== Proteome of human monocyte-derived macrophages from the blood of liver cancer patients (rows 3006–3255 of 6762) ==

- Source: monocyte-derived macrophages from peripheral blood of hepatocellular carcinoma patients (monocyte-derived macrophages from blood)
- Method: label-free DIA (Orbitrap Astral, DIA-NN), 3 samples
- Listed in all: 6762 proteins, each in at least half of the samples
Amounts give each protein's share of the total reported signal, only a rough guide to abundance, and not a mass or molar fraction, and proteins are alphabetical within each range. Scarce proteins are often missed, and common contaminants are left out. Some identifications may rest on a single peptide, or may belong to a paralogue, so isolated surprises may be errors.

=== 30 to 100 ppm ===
gene,name
ABCB7,"Iron-sulfur clusters transporter ABCB7, mitochondrial"
ACSF3,"Malonate--CoA ligase ACSF3, mitochondrial"
ACTA1,"Actin alpha 1, skeletal muscle"
AKAP1,"A-kinase anchor protein 1, mitochondrial"
ALDH6A1,"Methylmalonate-semialdehyde/malonate-semialdehyde dehydrogenase [acylating], mitochondrial"
ALG1,Chitobiosyldiphosphodolichol beta-mannosyltransferase
ANAPC2,Anaphase-promoting complex subunit 2
AP1G1,AP-1 complex subunit gamma-1
AP5S1,AP-5 complex subunit sigma-1
APP,Amyloid-beta precursor protein
ARAP1,"Arf-GAP with Rho-GAP domain, ANK repeat and PH domain-containing protein 1"
ARFGAP2,ADP-ribosylation factor GTPase-activating protein 2
ARHGEF18,Rho guanine nucleotide exchange factor 18
ARL6IP1,ADP-ribosylation factor-like protein 6-interacting protein 1
ARLN,Sarcoplasmic/endoplasmic reticulum calcium ATPase regulator ARLN
ATF1,Cyclic AMP-dependent transcription factor ATF-1
BAZ1A,Bromodomain adjacent to zinc finger domain protein 1A
BORCS6,BLOC-1-related complex subunit 6
CCDC198,Coiled-coil domain containing 198
CCDC90B,"Coiled-coil domain-containing protein 90B, mitochondrial"
CEP170,Centrosomal protein of 170 kDa
CETN2,Centrin-2
CHLSN,Protein cholesin
CHMP2A,Charged multivesicular body protein 2A
CHTOP,Chromatin target of PRMT1 protein
CLYBL,"Citramalyl-CoA lyase, mitochondrial"
CMTM6,CKLF-like MARVEL transmembrane domain-containing protein 6
COMMD10,COMM domain-containing protein 10
COPS4,COP9 signalosome complex subunit 4
CREB1,Cyclic AMP-responsive element-binding protein 1
CRYZ,Quinone oxidoreductase
CSF1,Macrophage colony-stimulating factor 1
CTBS,Di-N-acetylchitobiase
CYP2D7,Cytochrome P450 2D7
DDX10,Probable ATP-dependent RNA helicase DDX10
DDX56,Probable ATP-dependent RNA helicase DDX56
DGUOK,"Deoxyguanosine kinase, mitochondrial"
DHODH,"Dihydroorotate dehydrogenase (quinone), mitochondrial"
DMAC2,Distal membrane-arm assembly complex protein 2
DMAP1,DNA methyltransferase 1-associated protein 1
DNAJB1,DnaJ homolog subfamily B member 1
DNAJC19,Mitochondrial import inner membrane translocase subunit TIM14
DPAGT1,UDP-N-acetylglucosamine--dolichyl-phosphate N-acetylglucosaminephosphotransferase
DUSP3,Dual specificity protein phosphatase 3
DUT,"Deoxyuridine 5'-triphosphate nucleotidohydrolase, mitochondrial"
E4F1,Transcription factor E4F1
E7EQ34,Golgi SNAP receptor complex member 2
ECSIT,"Evolutionarily conserved signaling intermediate in Toll pathway, mitochondrial"
EDC4,Enhancer of mRNA-decapping protein 4
EGR2,E3 SUMO-protein ligase EGR2
EHHADH,Peroxisomal bifunctional enzyme
EIF2A,Eukaryotic translation initiation factor 2A
EIF2AK2,"Interferon-induced, double-stranded RNA-activated protein kinase"
EIF3M,Eukaryotic translation initiation factor 3 subunit M
EIF5B,Eukaryotic translation initiation factor 5B
EMC4,ER membrane protein complex subunit 4
ENDOG,"Endonuclease G, mitochondrial"
EPS15,Epidermal growth factor receptor pathway substrate 15
EXOSC1,Exosome complex component CSL4
EXOSC4,Exosome complex component RRP41
FAHD2A,"Oxaloacetate tautomerase FAHD2A, mitochondrial"
FAM186A,Protein FAM186A
FAM210A,Protein FAM210A
FASTKD5,"FAST kinase domain-containing protein 5, mitochondrial"
FAT1,Protocadherin Fat 1
FDFT1,Squalene synthase
FECH,"Ferrochelatase, mitochondrial"
FKBP3,Peptidyl-prolyl cis-trans isomerase FKBP3
FOXK1,Forkhead box protein K1
FYTTD1,UAP56-interacting factor
GALK1,Galactokinase
GALNT1,Polypeptide N-acetylgalactosaminyltransferase 1
GALNT6,Polypeptide N-acetylgalactosaminyltransferase 6
GATD1,Glutamine amidotransferase-like class 1 domain-containing protein 1
GGH,Gamma-glutamyl hydrolase
GNAS,Guanine nucleotide-binding protein G(s) subunit alpha
GNG12,Guanine nucleotide-binding protein G(I)/G(S)/G(O) subunit gamma-12
GOLM2,Protein GOLM2
GPAA1,Glycosylphosphatidylinositol anchor attachment 1
GPX3,Glutathione peroxidase 3
GSDMD,Gasdermin-D
GSTM4,Glutathione S-transferase Mu 4
GTF2F2,General transcription factor IIF subunit 2
H0YIV9,"Glutamyl-tRNA(Gln) amidotransferase subunit C, mitochondrial"
HDAC2,Histone deacetylase 2
HDHD3,Haloacid dehalogenase-like hydrolase domain-containing protein 3
HLA-DRB1,"HLA class II histocompatibility antigen, DRB1 beta chain"
IDE,Insulin-degrading enzyme
IGF2BP3,Insulin-like growth factor 2 mRNA-binding protein 3
IL18,Interleukin-18
INPP5D,"Phosphatidylinositol 3,4,5-trisphosphate 5-phosphatase 1"
INTS3,Integrator complex subunit 3
INTS4,Integrator complex subunit 4
IRAG2,"Inositol 1,4,5-triphosphate receptor associated 2"
ISY1,Pre-mRNA-splicing factor ISY1 homolog
ITGA2,Integrin alpha-2
ITGA4,Integrin alpha-4
ITGAE,Integrin alpha-E
ITPA,Inosine triphosphate pyrophosphatase
IWS1,Protein IWS1 homolog
JTB,Protein JTB
KIAA1328,Protein hinderin
LDLR,Low-density lipoprotein receptor
LIMA1,LIM domain and actin-binding protein 1
LIMS2,LIM and senescent cell antigen-like-containing domain protein 2
LMF1,Lipase maturation factor
LRIF1,Ligand-dependent nuclear receptor-interacting factor 1
LRRIQ4,Leucine-rich repeat and IQ domain-containing protein 4
LRRK2,Leucine-rich repeat serine/threonine-protein kinase 2
LYRM4,LYR motif-containing protein 4
MAD1L1,Mitotic spindle assembly checkpoint protein MAD1
MAGED2,Melanoma-associated antigen D2
MARS1,"Methionine--tRNA ligase, cytoplasmic"
MBOAT7,Membrane-bound acylglycerophosphatidylinositol O-acyltransferase MBOAT7
MBP,Myelin basic protein
MED16,Mediator complex subunit 16
METAP1,Methionine aminopeptidase 1
MOB1B,MOB kinase activator 1B
MORC2,ATPase MORC2
MRM3,"rRNA methyltransferase 3, mitochondrial"
MRPL35,Large ribosomal subunit protein bL35m
MRPS33,Small ribosomal subunit protein mS33
MRTFB,Myocardin-related transcription factor B
MT-CO1,Cytochrome c oxidase subunit 1
MT-ND5,NADH-ubiquinone oxidoreductase chain 5
MTRES1,Mitochondrial transcription rescue factor 1
MYO5A,Unconventional myosin-Va
NAA10,N-alpha-acetyltransferase 10
NAE1,NEDD8-activating enzyme E1 regulatory subunit
NAGK,N-acetyl-D-glucosamine kinase
NFKB1,Nuclear factor NF-kappa-B p105 subunit
NGDN,Neuroguidin
NHLRC3,NHL repeat-containing protein 3
NKAPP1,Putative uncharacterized protein CXorf42
NOC4L,Nucleolar complex protein 4 homolog
NOL10,Nucleolar protein 10
NOSIP,Nitric oxide synthase-interacting protein
NSA2,Ribosome biogenesis protein NSA2 homolog
NSUN4,5-cytosine rRNA methyltransferase NSUN4
NT5DC1,5'-nucleotidase domain-containing protein 1
OSGEP,tRNA N6-adenosine threonylcarbamoyltransferase
OTULINL,Inactive ubiquitin thioesterase OTULINL
PAFAH1B3,Platelet-activating factor acetylhydrolase IB subunit alpha1
PCF11,PCF11 cleavage and polyadenylation factor subunit
PDE12,"2',5'-phosphodiesterase 12"
PDSS2,All trans-polyprenyl-diphosphate synthase PDSS2
PIN1,Peptidyl-prolyl cis-trans isomerase NIMA-interacting 1
PLEKHA2,Pleckstrin homology domain-containing family A member 2
PLEKHB2,Pleckstrin homology domain containing B2
PNISR,Arginine/serine-rich protein PNISR
PNPO,pyridoxal 5'-phosphate synthase
POLR1A,DNA-directed RNA polymerase I subunit RPA1
POLR1G,DNA-directed RNA polymerase I subunit RPA34
PPAT,Amidophosphoribosyltransferase
PPID,Peptidyl-prolyl cis-trans isomerase D
PPM1F,Protein phosphatase 1F
PPME1,Protein phosphatase methylesterase 1
PPP1R18,Phostensin
PPP1R8,Nuclear inhibitor of protein phosphatase 1
PROS1,Vitamin K-dependent protein S
PSD3,PH and SEC7 domain-containing protein 3
PSMD10,26S proteasome non-ATPase regulatory subunit 10
PSTPIP1,Proline-serine-threonine phosphatase-interacting protein 1
PTMS,Parathymosin
PTPRG,Receptor-type tyrosine-protein phosphatase gamma
RAB11FIP5,RAB11 family interacting protein 5
RAB29,Ras-related protein Rab-7L1
RABGGTB,Geranylgeranyl transferase type-2 subunit beta
RAD54B,DNA repair and recombination protein RAD54B
RANBP6,Ran-binding protein 6
RBBP6,E3 ubiquitin-protein ligase RBBP6
RBM27,RNA-binding protein 27
RBM6,RNA-binding protein 6
RCOR1,REST corepressor 1
RDH13,Retinol dehydrogenase 13
REXO2,RNA exonuclease 2
RFC4,Replication factor C subunit 4
RFT1,Man(5)GlcNAc(2)-PP-dolichol translocation protein RFT1
RFX1,MHC class II regulatory factor RFX1
RIMBP3C,RIMS-binding protein 3C
RIOX1,Ribosomal oxygenase 1
RNASEH2A,Ribonuclease H2 subunit A
RNF170,E3 ubiquitin-protein ligase RNF170
RNF20,E3 ubiquitin-protein ligase BRE1A
RPL37A,Large ribosomal subunit protein eL43
RRP8,Ribosomal RNA-processing protein 8
S100A13,Protein S100-A13
SCLY,Selenocysteine lyase
SCRIB,Protein scribble homolog
SDSL,Serine dehydratase-like
SEC14L1,SEC14-like protein 1
SEC24D,Protein transport protein Sec24D
SEC62,Translocation protein SEC62
SEPHS2,"Selenide, water dikinase 2"
SERPINB7,Serpin B7
SGTB,Small glutamine-rich tetratricopeptide repeat-containing protein beta
SHTN1,Shootin-1
SLC16A1,Monocarboxylate transporter 1
SLC1A4,Neutral amino acid transporter A
SLC27A1,Long-chain fatty acid transport protein 1
SLC4A8,Electroneutral sodium bicarbonate exchanger 1
SLIT1,Slit homolog 1 protein
SMARCA2,SWI/SNF-related matrix-associated actin-dependent regulator of chromatin subfamily A member 2
SMS,Spermine synthase
SNX1,Sorting nexin-1
SNX18,Sorting nexin-18
SPTAN1,"Spectrin alpha chain, non-erythrocytic 1"
SQSTM1,Sequestosome-1
SRGN,Serglycin
STARD3NL,STARD3 N-terminal-like protein
STK11IP,Serine/threonine-protein kinase 11-interacting protein
STK4,Serine/threonine-protein kinase 4
STX16-NPEPL1,STX16-NPEPL1 readthrough (NMD candidate)
SYK,Tyrosine-protein kinase SYK
SYNE3,Nesprin-3
TFIP11,Tuftelin-interacting protein 11
TGFBI,Transforming growth factor-beta-induced protein ig-h3
TIMM22,Mitochondrial import inner membrane translocase subunit Tim22
TMED3,Transmembrane emp24 domain-containing protein 3
TMEM50A,Transmembrane protein 50A
TMUB1,Transmembrane and ubiquitin-like domain-containing protein 1
TMX4,Thioredoxin-related transmembrane protein 4
TPST1,Protein-tyrosine sulfotransferase 1
TRABD,TraB domain-containing protein
TRAFD1,TRAF-type zinc finger domain-containing protein 1
TRNT1,"CCA tRNA nucleotidyltransferase 1, mitochondrial"
TTLL7,Tubulin polyglutamylase TTLL7
TXNIP,Thioredoxin-interacting protein
UBAP2L,Ubiquitin associated protein 2 like
UBXN1,UBX domain-containing protein 1
UBXN7,UBX domain-containing protein 7
UFSP2,Ufm1-specific protease 2
UQCC1,Ubiquinol-cytochrome c reductase complex assembly factor 1
UQCR10,Cytochrome b-c1 complex subunit 9
UTP20,Small subunit processome component 20 homolog
VKORC1L1,Vitamin K epoxide reductase complex subunit 1-like protein 1
VPS35L,VPS35 endosomal protein-sorting factor-like
VPS4A,Vacuolar protein sorting-associated protein 4A
VWA8,von Willebrand factor A domain-containing protein 8
WDFY4,WD repeat- and FYVE domain-containing protein 4
WDR46,WD repeat-containing protein 46
WDR55,WD repeat-containing protein 55
WDR89,WD repeat-containing protein 89
WIPF1,WAS/WASL-interacting protein family member 1
XPNPEP3,Xaa-Pro aminopeptidase 3
XPOT,Exportin-T
YKT6,Synaptobrevin homolog YKT6
ZC3H15,Zinc finger CCCH domain-containing protein 15
ZMAT2,Zinc finger matrin-type protein 2
ZW10,Centromere/kinetochore protein zw10 homolog